Arabidopsis thaliana EMB1027, Arginine--tRNA ligase, chloroplastic/mitochondrial [O23247]

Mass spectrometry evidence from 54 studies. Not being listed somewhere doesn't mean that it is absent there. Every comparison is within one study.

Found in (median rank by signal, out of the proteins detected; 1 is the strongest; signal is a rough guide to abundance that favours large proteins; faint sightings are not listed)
• cell suspension culture — #600 of 4800 (1 study)
• seed — #900 of 7800 (1 study)
• cultured cells — #620 of 3500 (3 studies, 360 to 1000)
• whole plant — #760 of 4600 (5 studies, 510 to 3300)
• shoot — #820 of 4400 (5 studies, 470 to 1500)
• rosette — #770 of 3800 (3 studies, 700 to 1200)
• root — #1100 of 5700 (6 studies, 610 to 1400)
• leaf epidermis (Arabidopsis thaliana with Fusarium graminearum) — #860 of 3600 (1 study)
• embryo — #660 of 1900 (1 study)
• seedling — #1100 of 4000 (17 studies, middle half 840 to 1500)
• leaf — #1100 of 2900 (10 studies, middle half 810 to 1200)
• dry seed — #1200 of 2800 (1 study)
• leaf epidermis — #1400 of 3700 (1 study)
• mature pollen — #1500 of 3700 (1 study)
• seedling (Arabidopsis thaliana with Actinacidiphila cocklensis) — #1600 of 2400 (1 study)
• seedling (Arabidopsis thaliana with Actinacidiphila bryophytorum) — #1600 of 2400 (1 study)

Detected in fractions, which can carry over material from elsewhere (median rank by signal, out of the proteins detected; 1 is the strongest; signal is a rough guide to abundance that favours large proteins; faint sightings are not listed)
• cotyledon, soluble fraction — #340 of 1800 (1 study)
• cell suspension culture, soluble fraction — #690 of 6000 (1 study)
• seed, monosomes — #1600 of 6300 (1 study)

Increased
• iron deficiency vs control, in rosette leaves of hydroponically grown Arabidopsis thaliana Col-0 plants: 1.7-fold (n=4)
• simultaneous copper and iron deficiency vs control, in rosette leaves of hydroponically grown Arabidopsis thaliana Col-0 plants: 2.1-fold (n=4)
• top1top2 double knockout vs wild type Col-0, in endogenous peptides extracted from leaves of 6-week-old Arabidopsis thaliana plants: 6.9-fold (n=3)

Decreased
• 72 h vs 48 h after imbibition, in seeds of Arabidopsis thaliana Col-0: 2.4-fold (n=3)